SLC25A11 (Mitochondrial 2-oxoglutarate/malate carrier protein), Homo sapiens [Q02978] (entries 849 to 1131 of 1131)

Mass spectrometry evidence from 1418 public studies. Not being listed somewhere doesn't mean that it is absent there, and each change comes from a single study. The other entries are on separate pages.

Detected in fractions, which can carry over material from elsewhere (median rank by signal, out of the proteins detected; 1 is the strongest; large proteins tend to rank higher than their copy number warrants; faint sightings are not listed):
• substantia nigra pars compacta, neuromelanin granules — #130 of 1200 (1 study)
• Caco-2 cells, membranes — #200 of 2600 (1 study)
• IMR-90 cells, insoluble fraction — #340 of 7300 (1 study)
• umbilical vein endothelial cells, mitochondria — #220 of 2900 (1 study)
• substantia nigra, neuromelanin granules — #180 of 1800 (1 study)
• MDA-MB-231 cells, cell surface — #90 of 450 (1 study)
• angular gyrus, sarkosyl-insoluble fraction — #370 of 7500 (1 study)
• SH-SY5Y cells, extracellular neuromelanin-like granules — #180 of 1900 (1 study)
• glioblastoma cells, mitochondria-associated membranes — #370 of 7500 (1 study)
• cerebral cortex, microvessels — #340 of 6100 (1 study)
• HEK293 cells, exported nanoparticle-condensate complexes — #220 of 2500 (1 study)
• middle frontal gyrus, membranes — #190 of 1700 (1 study)
• U2OS cells, mitochondria — #210 of 2100 (1 study)
• EBV B lymphoblastoid cells, cell surface — #240 of 2700 (1 study)
• Kelly cells, plasma membrane — #280 of 3400 (1 study)
• kidney organoids, cellular fraction — #310 of 4100 (1 study)
• SHEP21N cells, membranes — #280 of 3200 (1 study)
• BEL-1 cells, cell surface — #240 of 2300 (1 study)
• U2OS cells, mitochondrial membranes — #300 of 3600 (1 study)
• B-ALL cell lines, cell surface — #140 of 750 (1 study)
• dermal fibroblasts, extracellular matrix — #190 of 1400 (1 study)
• fibroblasts, mitochondria-enriched membranes — #290 of 3100 (1 study)
• K562 cells, mitochondria insoluble fraction — #270 of 2700 (1 study)
• umbilical vein endothelial cells, mitochondria (Homo sapiens with Acinetobacter baumannii) — #270 of 2600 (1 study)
• parietal cortex, extracellular matrix — #130 of 590 (1 study)
• MDA-MB-231 cells, membranes — #360 of 4300 (1 study)
• HEK293 cells, polysome fractions 11-20 — #260 of 2300 (1 study)
• RS4;11 cells, cell surface — #280 of 2600 (1 study)
• 16HBE14o- cells, microvesicles — #350 of 3800 (1 study)
• PNT2 cells, membranes — #310 of 3000 (1 study)
• adipocytes, mitochondria — #260 of 2000 (1 study)
• fetal cortex cerebroids, soluble ECM fraction — #310 of 2800 (1 study)
• IMR-5 cells, plasma membrane — #410 of 4500 (1 study)
• pancreatic stellate cells, cell surface — #260 of 1800 (1 study)
• RPMI 8226 cells, cell surface — #340 of 2900 (2 studies, 310 to 360)
• SK-N-AS cells, plasma membrane — #410 of 4400 (1 study)
• hippocampus, extracellular matrix — #140 of 500 (1 study)
• NCCIT cells, membranes — #390 of 3400 (1 study)
• skin, amyloid fibril extract — #290 of 1900 (1 study)
• BV-173 cells, cell surface — #340 of 2500 (1 study)
• liver, low-speed pellet — #410 of 3600 (1 study)
• HEK293 cells, soluble fraction — #450 of 4200 (1 study)
• AMO-1 cells, cell surface — #360 of 2600 (3 studies, 210 to 380)
• HepG2 cells, mitochondria — #290 of 1700 (1 study)
• rhabdomyosarcoma cells, membranes — #470 of 4500 (1 study)
• KOPN-8 cells, cell surface — #330 of 2100 (1 study)
• SH-SY5Y cells, plasma membrane — #490 of 4600 (1 study)
• T128 cells, cell surface — #390 of 2800 (1 study)
• kidney organoids, extracellular matrix — #440 of 3500 (1 study)
• liver, microsomes — #460 of 3800 (1 study)
• SK-N-BE(2)-C cells, plasma membrane — #520 of 4900 (1 study)
• U2OS cells, mitochondria-enriched membranes — #460 of 3900 (1 study)
• ARH-77 cells, cell surface — #370 of 2500 (1 study)
• Huh7 cells, polysomes — #240 of 990 (1 study)
• neuroblastoma xenograft, plasma membrane — #490 of 4300 (1 study)
• pancreatic cancer cell lines, nucleus — #400 of 2800 (1 study)
• fibroblasts, mitochondria — #370 of 2300 (1 study)
• HT-1197 cells, amyloid fraction — #290 of 1500 (1 study)
• skin, soluble ECM extract — #200 of 700 (1 study)
• SEM cells, cell surface — #380 of 2400 (1 study)
• SH-SY5Y cells, cell surface — #380 of 2300 (1 study)
• iPSC-derived cardiac fibroblast matrix, decellularized extracellular matrix — #630 of 5700 (1 study)
• glomerulus, extracellular matrix-enriched fraction — #280 of 1100 (1 study)
• SUP-B15 cells, cell surface — #410 of 2300 (1 study)
• Jurkat cells, SMA-resistant membranes — #330 of 1500 (1 study)
• foreskin fibroblasts, cytoplasm — #670 of 5900 (1 study)
• BEAS-2B cells, cytoplasm — #550 of 3800 (1 study)
• MIA PaCa-2 cells, cell surface — #320 of 1300 (1 study)
• HCT116 cells, nucleus — #580 of 4100 (2 studies, 270 to 890)
• virions (Human betaherpesvirus 5 with Homo sapiens) — #480 of 2800 (1 study)
• trophectoderm stem cells, cell surface — #290 of 1000 (1 study)
• KE-37 cells, centrosomes — #510 of 3000 (1 study)
• MM.1S cells, cell surface — #500 of 2900 (1 study)
• RT4 cells, amyloid fraction — #340 of 1300 (1 study)
• IMR-90 cells, soluble fraction — #790 of 7100 (1 study)
• lung, insoluble fraction — #350 of 1400 (1 study)
• A549 cells, nucleus — #370 of 1500 (1 study)
• L363 cells, cell surface — #540 of 3000 (1 study)
• PANC-1 cells, cell surface — #380 of 1400 (1 study)
• trophectoderm stem cells, nanovesicles — #450 of 2100 (1 study)
• REH cells, cell surface — #480 of 2300 (1 study)
• metastatic melanoma tissue, extracellular vesicles — #790 of 6000 (1 study)
• TOM-1 cells, cell surface — #490 of 2300 (1 study)
• spinal cord, synaptoneurosomes — #760 of 5500 (1 study)
• white matter, extracellular vesicles — #610 of 3500 (1 study)
• engineered vascular tissue, ECM-enriched extract (guanidine) — #910 of 7800 (1 study)
• OVCAR-8 cells, cell surface — #380 of 1300 (1 study)
• NBL-S cells, plasma membrane — #740 of 4800 (1 study)
• DOK cells, migrasomes — #530 of 2300 (1 study)
• P493-6 cells, membranes — #650 of 2700 (1 study)
• NCI-H358 cells in decellularized lung scaffold, extracellular matrix extract (Homo sapiens with Rattus norvegicus) — #680 of 3000 (1 study)
• HCT116 cells, membranes — #730 of 3100 (2 studies, 570 to 890)
• BEAS-2B cells, nucleus — #800 of 3600 (1 study)
• pancreatic cancer cell lines, cell surface — #800 of 3600 (1 study)
• HCT116 cells, cytoplasm — #700 of 2700 (1 study)
• RPE1 cells, chromatin — #920 of 4600 (1 study)
• PC-3 cells, membranes — #920 of 4600 (1 study)
• apoptotic bodies, extracellular vesicles — #660 of 2200 (1 study)
• NGP cells, plasma membrane — #1100 of 5500 (1 study)
• retina, RIPA buffer extract — #970 of 4600 (1 study)
• KM12L4a cells, culture medium — #760 of 2700 (1 study)
• PC-3 cells, extracellular vesicles — #890 of 3600 (1 study)
• 16HBE14o- cells, microvesicles (Homo sapiens with Mycobacteroides abscessus) — #1000 of 4500 (1 study)
• engineered vascular tissue, soluble extract — #1400 of 8100 (1 study)
• HEK293F cells, nucleus — #1100 of 5100 (1 study)
• fibroblasts, organelles — #1300 of 6700 (1 study)
• NLF cells, plasma membrane — #1100 of 4300 (1 study)
• HEK293 cells, chromatin — #1100 of 4500 (1 study)
• fibroblasts, organelles (Homo sapiens with Murine respirovirus) — #1400 of 6700 (1 study)
• hippocampus, RIPA buffer extract — #1200 of 4200 (1 study)
• HEK293F cells, cytoplasm — #1500 of 5700 (1 study)

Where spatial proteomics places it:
• mitochondrion — U2OS cells, NCI-H1568 cells, NCI-H1975 cells, NCI-H2009 cells, NCI-H727 cells, Flp-In 293 cells, MRC-5 cells, fibroblasts, HFFF2 cells, liver, HEK293 cells, SGBS adipocytes, THP-1 cells, iNeurons, iPSC-CMs, CFBE41o- cells, A549 cells

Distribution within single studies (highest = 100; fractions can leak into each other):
• HCC1419 cells 100, BT-20 cells 70, MDA-MB-157 cells 61, MCF7 cells 56, down to HCC38 cells 44
• cortical neurons 100, neural progenitor cells 34, induced pluripotent stem cells 21
• hepatocytes 100, Kupffer cells 42, hepatic stellate cells 17, liver sinusoidal endothelial cells 11
• EBV B lymphoblastoid cells cell surface 100, BEL-1 cells cell surface 79, RS4;11 cells cell surface 76, KOPN-8 cells cell surface 63, down to TOM-1 cells cell surface 43
• SET-2 cells 100, ML-2 cells 93, OCI-AML3 cells 88, MV4-11 cells 87, down to ME-1 cells 33
• SK-MEL-3 cells 100, A375 cells 59, SK-MEL-1 cells 56, SH-4 cells 46, down to G-361 cells 37
• TALL-104 cells 100, COG-LL-355h cells 92, COG-LL-394h cells 88, TMD5 cells 75, down to ALL-SIL cells 41
• TT cells 100, COR-L24 cells 77, SU.86.86 cells 63, KYSE-270 cells 46
• 2102Ep cells 100, foreskin fibroblasts 72, embryonic stem cells 34
• fractions of trophectoderm stem cells: nanovesicles 100, whole 36, extracellular vesicles 10
• Jurkat cells 100, HEK293T cells 80, CAL-33 cells 77, SK-N-AS cells 34
• HuH-1 cells 100, HepG2 cells 77, Huh7 cells 69, HuH-6 cells 64, down to HLE cells 41
• MCF7 cells 100, NCI-H2030 cells 96, NCI-H1975 cells 89, Jurkat cells 86, down to A431 cells 33
• AsPC-1 cells 100, HPAC cells 80, Panc 10.05 cells 78, SW1990 cells 63, down to MIA PaCa-2 cells 35
• LNCaP cells 100, A549 cells 36, Jurkat cells 35, RKO cells 31, down to U2OS cells 4
• HuH-1 cells 100, HepG2 cells 77, Huh7 cells 69, Huh-6 cells 64, down to HLE cells 41
• NBL-S cells 100, SH-SY5Y cells 62, NLF cells 45
• KURAMOCHI cells 100, CaOV3 cells 82, OVSAHO cells 72, A2780 cells 63, down to JHOC-5 cells 29
• MCF10A cells 100, BT-549 cells 74, MDA-MB-231 cells 34
• fractions of HEK293T cells: whole 100, SEC61b-positive ER membrane vesicles 64, microsomes 48
• fractions of MDA-MB-231 cells: motile vesicles 100, blebbisomes 70, large extracellular vesicles 58, small extracellular vesicles 1

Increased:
• 6 Gy irradiation (48 h) vs untreated, in PBRM1 knockout cells — human 1BR3-hTERT immortalized fibroblasts — 1.3-fold (n=2)
• osteogenic induction for 14 days vs growth medium (day 0), mock control cells — human ASC/TERT1 adipose-derived mesenchymal stem cells carrying an empty vector — 1.5-fold (n=3)
• adipogenic differentiation (14 days) vs undifferentiated — human bone marrow-derived mesenchymal stromal cells expanded in culture — 2.9-fold (n=5)
• neurons vs neural progenitor cells — cortical neurons differentiated from human induced pluripotent stem cells vs neural progenitor cells differentiated from human induced pluripotent stem cells — 2.9-fold (n=6)
• cortical organoids (IDMA medium) vs undifferentiated iPSCs — 10-week cortical organoids differentiated from human induced pluripotent stem cells vs human induced pluripotent stem cells (UCLiOO017-A-1 line) — 16-fold (n=3)
• cortical organoids (BrainPhys medium) vs undifferentiated iPSCs — 10-week cortical organoids differentiated from human induced pluripotent stem cells vs human induced pluripotent stem cells (UCLiOO017-A-1 line) — 20-fold (n=3)
• 14 days of differentiation (PBS) vs undifferentiated — human neural stem cells differentiated in culture for 14 days vs human neural stem cells in culture — 1.7-fold (n=3)
• 30 days of differentiation vs undifferentiated stem cells — human neocortex-derived neuroepithelial stem cell cultures — 4.1-fold (n=3)
• 60 days of differentiation vs undifferentiated stem cells — human neocortex-derived neuroepithelial stem cell cultures — 4.9-fold (n=3)
• 90 days of differentiation vs undifferentiated stem cells — human neocortex-derived neuroepithelial stem cell cultures — 3.7-fold (n=3)
• 120 days of differentiation vs undifferentiated stem cells — human neocortex-derived neuroepithelial stem cell cultures — 4.8-fold (n=2)
• rosiglitazone vs solvent control — adipocytes differentiated in culture from stromal vascular fraction cells of human subcutaneous adipose tissue — 3.3-fold (n=7)
• Barrett's esophagus vs normal esophagus — esophageal biopsies from humans — 1.8-fold (n=5)
• YRDC knockdown vs control knockdown, both in high threonine medium — human GSC456 glioblastoma stem cells — 1.3-fold (n=4)
• gefitinib-resistant HCC827/GR vs parental HCC827 — human HCC827 lung adenocarcinoma cells — 1.7-fold (n=3)
• day 12 of HC3X differentiation vs day 0 undifferentiated — human induced pluripotent stem cells undergoing hepatogenic differentiation — 2.1-fold (n=4)
• day 20 of HC3X differentiation vs day 0 undifferentiated — human induced pluripotent stem cells undergoing hepatogenic differentiation — 3.2-fold (n=4)
• HCMV infection (72 h) vs mock, in ZAP knockout cells — human HFF-1 foreskin fibroblasts — 1.5-fold (n=4)
• PHD2 and GSTP1 double knockout vs control — human HT29 colorectal cancer cells — 1.7-fold (n=3)
• Inflachromene (5 days) vs untreated — proliferative early-passage human IMR90 lung fibroblasts — 2.4-fold (n=3)
• induced hepatocytes vs iPSCs, both control — induced hepatocytes differentiated from human iPSCs in culture vs human induced pluripotent stem cells — 2-fold (n=5)
• Ngn2-induced neurons (18 days) vs hiPSCs — human hiPSC-derived Ngn2-induced neurons vs human hiPSCs — 4.9-fold (n=2)
• day 2 vs day 0 of neuronal differentiation — H9 human embryonic stem cells differentiating into induced neurons by NGN2 induction — 1.3-fold (n=2)
• day 4 vs day 0 of neuronal differentiation — H9 human embryonic stem cells differentiating into induced neurons by NGN2 induction — 1.6-fold (n=2)
• day 6 vs day 0 of neuronal differentiation — H9 human embryonic stem cells differentiating into induced neurons by NGN2 induction — 1.8-fold (n=2)
• day 8 vs day 0 of neuronal differentiation — H9 human embryonic stem cells differentiating into induced neurons by NGN2 induction — 2-fold (n=2); this study has 2 more such comparisons
• 9 days of differentiation vs undifferentiated iPSCs — human iPSC-derived NGN2-induced glial-free excitatory neurons (igNeurons) differentiated from iPSCs — 5.7-fold (n=3)
• day 40 neurons vs undifferentiated iPSCs — human iPSC-derived NGN2-induced glial-free excitatory neurons (igNeurons) differentiated from iPSCs — 11-fold (n=3)
• day 7 of neuronal induction vs undifferentiated iPSCs — human iPSC-derived cells carrying doxycycline-inducible NGN2, cultured feeder-free — 2.5-fold (n=3)
• day 14 of neuronal induction vs undifferentiated iPSCs — human iPSC-derived cells carrying doxycycline-inducible NGN2, cultured feeder-free — 3-fold (n=3)
• aneurysm tissue without thrombus vs control aorta — infrarenal abdominal aorta tissue from human adults — 1.8-fold (n=5)
• day 60 vs day 5 of maturation, wild type — human iPSC-derived cardiomyocytes — 7.8-fold (n=3)
• day 60 vs day 5 of maturation, cTnC D65A mutant — human iPSC-derived cardiomyocytes — 13-fold (n=3)
• day 17 of differentiation vs day 0 — human induced pluripotent stem cells differentiated into keratinocytes in culture — 1.8-fold (n=5)
• day 3 of neuronal differentiation vs undifferentiated iPSCs — human KOLF2.1J iPSCs differentiated into neurons in culture — 1.8-fold (n=5)
• day 7 of neuronal differentiation vs undifferentiated iPSCs — human KOLF2.1J iPSCs differentiated into neurons in culture — 4.2-fold (n=5)
• day 10 of neuronal differentiation vs undifferentiated iPSCs — human KOLF2.1J iPSCs differentiated into neurons in culture — 3.9-fold (n=5)
• day 14 of neuronal differentiation vs undifferentiated iPSCs — human KOLF2.1J iPSCs differentiated into neurons in culture — 4.1-fold (n=5); this study has 2 more such comparisons
• day 3 vs day 0 of doxycycline-induced NGN3 differentiation — human NGN3-inducible iPSC-derived neurons (NGN3m line) differentiated in culture — 2.4-fold (n=3)
• day 5 vs day 0 of doxycycline-induced NGN3 differentiation — human NGN3-inducible iPSC-derived neurons (NGN3m line) differentiated in culture — 4-fold (n=3)
• day 5 vs day 3 of doxycycline-induced NGN3 differentiation — human NGN3-inducible iPSC-derived neurons (NGN3m line) differentiated in culture — 1.6-fold (n=3)
• day 11 of differentiation vs day 0 iPSCs — human Ff-I01 iPSCs differentiated into hepatocyte-like cells in 2D culture — 1.6-fold (n=3)
• day 13 of differentiation vs day 0 iPSCs — human Ff-I01 iPSCs differentiated into hepatocyte-like cells in 2D culture — 2.3-fold (n=3)
• day 17 of differentiation vs day 0 iPSCs — human Ff-I01 iPSCs differentiated into hepatocyte-like cells in 2D culture — 3.6-fold (n=2)
• day 21 of differentiation vs day 0 iPSCs — human Ff-I01 iPSCs differentiated into hepatocyte-like cells in 2D culture — 2.5-fold (n=3)
• PMA vs untreated, in SNORD127-inactivated cells — human K562 cells with SNORD127 gene inactivated — 2-fold (n=3)
• PMA vs untreated, in SNORD98-inactivated cells — human K562 cells with SNORD98 gene inactivated — 1.6-fold (n=4)
• PMA vs untreated, in SNORD91A-inactivated cells — human K562 cells with SNORD91A gene inactivated — 1.8-fold (n=4)
• differentiation day 1 (24 h) vs proliferating myoblasts (day -1) — immortalized human KM155C25 skeletal muscle satellite cells — 1.3-fold (n=3)
• differentiation day 2 (48 h) vs proliferating myoblasts (day -1) — immortalized human KM155C25 skeletal muscle satellite cells — 1.4-fold (n=3)
• differentiation day 3 (72 h) vs proliferating myoblasts (day -1) — immortalized human KM155C25 skeletal muscle satellite cells — 1.6-fold (n=3)
• differentiation day 4 (96 h) vs proliferating myoblasts (day -1) — immortalized human KM155C25 skeletal muscle satellite cells — 1.7-fold (n=3)
• LNCaP prostate cancer cells vs benign RWPE-1 cells, both in MEM — human LNCaP prostate cancer cells vs human RWPE-1 benign prostate epithelial cells — 2.1-fold (n=3)
• day 15 of differentiation vs day 0, wild type — human LUHMES cells differentiated towards neurons in culture — 1.5-fold (n=3)
• fibrotic uninvolved airways vs non-fibrotic control airways — airway cells laser-microdissected from human lung tissue sections — 2-fold (n=6)
• fibrotic honeycomb airways vs non-fibrotic control airways — airway cells laser-microdissected from human lung tissue sections — 1.9-fold (n=6)
• Plasmax vs DMEM culture medium — human MDA-MB-231BR breast cancer cells — quantified only in Plasmax (n=3)
• differentiation medium vs proliferation medium — immortalized human skeletal muscle cells (7304.1 line) in differentiation medium vs immortalized human skeletal muscle cells (7304.1 line) in proliferation medium — 1.6-fold (n=3)
• day 59 duct-like organoids vs day 13 pancreatic progenitors — pancreatic cells differentiated in vitro from human embryonic stem cell line HUES8 — 1.4-fold (n=3)
• 500 nM brequinar (7 days) vs DMSO — human PaTu-8902 pancreatic cancer cells — 1.5-fold (n=3)
• 5 uM brequinar (7 days) vs DMSO — human PaTu-8902 pancreatic cancer cells — 1.8-fold (n=3)
• 5 uM brequinar (24 h) vs DMSO — human PaTu-8988T pancreatic cancer cells — 1.5-fold (n=3)
• late-stage vs early-stage model — bioprinted 3D vascularized placenta barrier tissue models made from primary human trophoblasts and stroma cells — 1.7-fold (n=3)
• day 18 vs day 0 of neuronal induction, 2D culture — human ReNcell neural stem cells differentiated into neurons — 1.8-fold (n=2)
• day 3 vs day 0 of neuronal induction, 3D culture — human ReNcell neural stem cells differentiated into neurons — 1.5-fold (n=2)
• day 8 vs day 0 of neuronal induction, 3D culture — human ReNcell neural stem cells differentiated into neurons — 1.8-fold (n=2)
• day 18 vs day 0 of neuronal induction, 3D culture — human ReNcell neural stem cells differentiated into neurons — 2.1-fold (n=2)
• 10 µM TBBPA vs DMSO (8 days) — in vitro differentiated human SGBS adipocytes — 1.6-fold (n=4)
• retinoic acid in 10% FBS for 6 days vs undifferentiated — human SH-SY5Y neuroblastoma cells — 4.4-fold (n=3)
• retinoic acid then retinoic acid plus TPA in 10% FBS for 6 days vs undifferentiated — human SH-SY5Y neuroblastoma cells — 3-fold (n=3)
• retinoic acid in 3% FBS for 6 days vs undifferentiated — human SH-SY5Y neuroblastoma cells — 2.6-fold (n=3)
• retinoic acid then retinoic acid plus TPA in 3% FBS for 6 days vs undifferentiated — human SH-SY5Y neuroblastoma cells — 3.5-fold (n=3)
• differentiation for 10 days vs undifferentiated, wild type — human SH-SY5Y neuroblastoma cells — 1.7-fold (n=3)
• long-term endurance training vs untrained, in men — vastus lateralis skeletal muscle of adult men — 1.4-fold (n=9)
• long-term endurance training vs untrained, in women — vastus lateralis skeletal muscle of adult women — 1.4-fold (n=8)
• oxaliplatin vs untreated, both with OGT knockdown — human SW620 colorectal cancer cells — 1.9-fold (n=3)
• day 60 vs day 40 — intact dorsal forebrain-enriched telencephalic organoids grown from human H9 embryonic stem cells — 1.3-fold (n=3)
• day 90 vs day 60 — intact dorsal forebrain-enriched telencephalic organoids grown from human H9 embryonic stem cells — 1.4-fold (n=3)
• 20 nm ammonium gold nanoparticles (15 µg/mL, 24 h) vs untreated — undifferentiated human THP-1 monocytic cells — 1.6-fold (n=3)
• Semliki Forest virus infection vs mock — human THP-1 cells — 1.7-fold (n=4)
• MVA infection (12 h) vs mock-infected (12 h) — PMA-differentiated human THP-1 macrophages — 1.6-fold (n=2)
• MVA infection with cytosine arabinoside (12 h) vs mock-infected (12 h) — PMA-differentiated human THP-1 macrophages — 1.5-fold (n=2)
• PMA-differentiated M0 macrophages vs undifferentiated THP-1 monocytes — PMA-differentiated human THP-1 macrophages vs human THP-1 cells — 2.4-fold (n=3)
• DON vs untreated — human U937 promonocytic cells — 1.4-fold (n=3)
• DON plus prostratin vs untreated — human U937 promonocytic cells — 1.4-fold (n=3)
• TA shRNA knockdown vs no knockdown, both with doxycycline for 9 days — human WaGa Merkel cell carcinoma cells — 1.7-fold (n=3)

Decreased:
• thalidomide-degrader-resistant vs parental — human A1847 ovarian cancer cells — 1.7-fold (n=4)
• EBV infection (2 days) vs uninfected — primary B cells isolated from human peripheral blood and cultured — 1.7-fold (n=3)
• EBV infection (4 days) vs uninfected — primary B cells isolated from human peripheral blood and cultured — 2.4-fold (n=3)
• EBV infection (7 days) vs uninfected — primary B cells isolated from human peripheral blood and cultured — 2.5-fold (n=3)
• EBV infection (14 days) vs uninfected — primary B cells isolated from human peripheral blood and cultured — 2-fold (n=3)
• 24 h after induction vs uninduced, both DMSO vehicle — chromatin fraction of human BLaER1 cells — 1.5-fold (n=3)
• 7 days storage vs immediate processing, citrate tube — large extracellular vesicles isolated from blood plasma of healthy adults — 10-fold (n=3)
• triple-negative breast tumor vs matched adjacent non-tumor tissue — surgically resected breast tissue from patients with triple-negative breast cancer — 1.7-fold (n=9)
• hESC-macrophage engraftment vs no macrophages, day 3 — engineered cardiac microtissues from human embryonic stem cell-derived cardiomyocytes and fibroblasts — 1.8-fold (n=7)
• primary colorectal carcinoma vs normal adjacent mucosa — colon tissue of patients with metastatic colorectal cancer — 2.3-fold (n=4)
• colorectal cancer tumor vs adjacent normal tissue — colon tissue from colorectal cancer patients — 1.6-fold (n=45)
• STOML2 knockout vs wild type — mitochondria isolated from cultured human cells — 1.7-fold (n=3)
• UVA irradiation (7 days) vs unirradiated — primary normal human epidermal keratinocytes (NHEK) expanded in culture — 1.8-fold (n=3)
• COX6B1 knockout vs wild type — human HEK293 cells — 1.6-fold (n=3)
• HNF4A DNA-binding domain deletion vs wild type, at day 16 — immature hepatocytes (day 16 of differentiation) derived from human embryonic stem cells — 2.3-fold (n=4)
• 25 µM mitragynine (24 h) vs DMSO vehicle — human HT-29 colorectal adenocarcinoma cells — 2.5-fold (n=5)
• 50 µM mitragynine (24 h) vs DMSO vehicle — human HT-29 colorectal adenocarcinoma cells — 2-fold (n=5)
• MYLIP knockdown vs non-targeting control — lysosomes isolated by Lyso-IP from human K562 CRISPRi cells (total lysosomal extract) — 1.4-fold (n=3)
• day 34 vs day 22 of differentiation — kidney organoids differentiated from human induced pluripotent stem cells — 1.6-fold (n=3)
• hepatocellular carcinoma tumor vs adjacent non-tumor tissue — liver tissue from patients with hepatocellular carcinoma — 2.3-fold (n=124)
• hepatocellular carcinoma tumor vs matched adjacent non-tumor tissue — liver tissue of hepatocellular carcinoma patients — 1.8-fold (n=8)
• lymphocyte-rich hepatocellular carcinoma vs adjacent normal tissue — formalin-fixed paraffin-embedded liver tissue from patients with hepatocellular carcinoma — 1.7-fold (n=13)
• MDA-MB-231 triple-negative breast cancer cells vs non-tumorigenic MCF-10A cells — human MDA-MB-231 breast cancer cells vs human MCF-10A breast epithelial cells — 2.9-fold (n=9)
• wild-type COX4I1 cDNA vs empty vector — mitochondria isolated from COX4I1-knockout human MOLM-13 leukemia cells — 1.5-fold (n=3)
• PC3 prostate cancer cells vs benign RWPE-1 cells, both in MEM — human PC3 prostate cancer cells vs human RWPE-1 benign prostate epithelial cells — 2-fold (n=3)
• signet ring carcinoma cells vs non-cancerous epithelial cells — laser-microdissected cells from formalin-fixed prostate tissue of a patient with signet ring cell carcinoma — 2.1-fold (n=3)
• 48 h after enzymatic dissociation vs undissociated monolayer — human induced pluripotent stem cell-derived retinal pigment epithelium monolayers — 1.6-fold (n=3)
• abrocitinib 4 weeks vs before treatment, lesional skin — skin tape strips from adults with moderate-to-severe atopic dermatitis, abrocitinib arm — 1.5-fold (n=11)
• periprosthetic joint infection vs non-infectious arthroplasty failure — sonicate fluid from arthroplasty components removed at revision surgery from people — 1.5-fold (n=24)
• U266 EVs vs MM.1s EVs — extracellular vesicles from human U266 multiple myeloma cells vs extracellular vesicles from human MM.1s multiple myeloma cells — quantified only in MM.1s EVs (n=3)
• reconditioning with whole blood vs decellularized — tissue-engineered human veins — 1.6-fold (n=15)

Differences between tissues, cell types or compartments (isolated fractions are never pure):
• late vs early endosomes, infected without amphotericin B — Homo sapiens A549 cells — 2.3-fold higher (n=3)
• primary adipocytes vs stromal vascular fraction — Homo sapiens — 1.7-fold higher (n=7)
• density fraction 4 (endo-lysosomal-enriched EVs) vs fraction 1 (plasma membrane-enriched EVs) — extracellular vesicles isolated by density gradient from postmortem brain tissue of individuals with Alzheimer's disease — 3-fold higher (n=8)
• density fraction 7 (mitochondria-enriched EVs) vs fraction 4 (endo-lysosomal-enriched EVs) — extracellular vesicles isolated by density gradient from postmortem brain tissue of individuals with Alzheimer's disease — 7-fold higher (n=8)
• density fraction 8 vs fraction 1 — extracellular vesicles isolated by density gradient from postmortem brain tissue of individuals with Alzheimer's disease — 47-fold higher (n=5)
• membrane/organelle fraction vs cytosol, resting cells — Homo sapiens CD4+ T cells — 5.2-fold higher (n=3)
• cortical plate vs ventricular zone — microdissected layers of human developing neocortex — 2.7-fold higher (n=4, technical repeats)
• embryonic stem cells vs foreskin fibroblasts — Homo sapiens — 2.1-fold lower (n=3)
• fibroblastic focus vs adjacent alveoli — Homo sapiens — 2-fold lower (n=6)
• fibroblastic foci vs IPF alveoli — laser-capture microdissected formalin-fixed lung tissue from humans — 1.8-fold lower (n=12)
• nuclear vs cytoplasmic fraction, mock-infected — Homo sapiens foreskin fibroblasts — 2.1-fold lower (n=3)
• nuclear fraction vs cytoplasmic fraction — Homo sapiens HEK293F cells — 1.7-fold higher (n=4)
• microsomes vs cell lysate — human HEK293T cells expressing cleavable epitope-tagged SEC61b — 2-fold lower (n=3)
• hepatic stellate cells vs hepatocytes — Homo sapiens — 4.8-fold lower (n=3)
• HT-29 cells vs iPSCs — Homo sapiens — 1.4-fold lower (n=3)
• Huh-7 Lunet hepatoma cells vs HEK293 cells — Homo sapiens — 1.8-fold lower (n=4)
• 30,000 g pellet vs 10,000 g pellet — extracellular vesicles from conditioned medium of human Jurkat cells — 4.2-fold lower (n=3)
• 100,000 g pellet vs 10,000 g pellet — extracellular vesicles from conditioned medium of human Jurkat cells — 4.5-fold lower (n=3)
• KURAMOCHI vs NIHOVCAR3 cells — Homo sapiens — 2.9-fold higher (n=6)
• liver sinusoidal endothelial cells vs hepatocytes — Homo sapiens — 8.6-fold lower (n=3)
• low-density vs normal-density neutrophils, both after surgery — Homo sapiens — 3.3-fold lower (n=4)
• MoVes vs small EVs — extracellular vesicles from human MDA-MB-231 breast cancer cells — 120-fold higher (n=3)
• nucleus vs whole cell input — human neural stem cells — 1.7-fold lower (n=4)
• hSYN1::dTomato+ neurons vs SOX2::EGFP+ progenitors at day 40 — Homo sapiens — 1.4-fold higher (n=3)
• hSYN1::dTomato+ neurons vs SOX2::EGFP+ progenitors at day 60 — Homo sapiens — 1.7-fold higher (n=3)
• hSYN1::dTomato+ neurons vs SOX2::EGFP+ progenitors at day 90 — Homo sapiens — 1.8-fold higher (n=3)
• hSYN1::dTomato+ neurons vs SOX2::EGFP+ progenitors at day 120 — Homo sapiens — 1.6-fold higher (n=3)
• islets vs exocrine tissue, non-pregnant — Homo sapiens — 1.5-fold higher (n=6)
• small extracellular vesicles vs cell lysate — human SW480 colorectal cancer cells — quantified only in SW480 lysate (n=3)
• small membrane-bound remnants vs cell lysate — human SW620 colorectal cancer cells — 2.3-fold lower (n=3)
• extruded nanovesicles vs whole cell lysate — Homo sapiens trophectoderm stem cells — 2.2-fold higher (n=5)
• extracellular vesicles vs whole cell lysate — Homo sapiens trophectoderm stem cells — 3.6-fold lower (n=6)
• white matter vs cortex in control brain — laser-microdissected formalin-fixed post-mortem human brain tissue — 2.2-fold lower (n=3)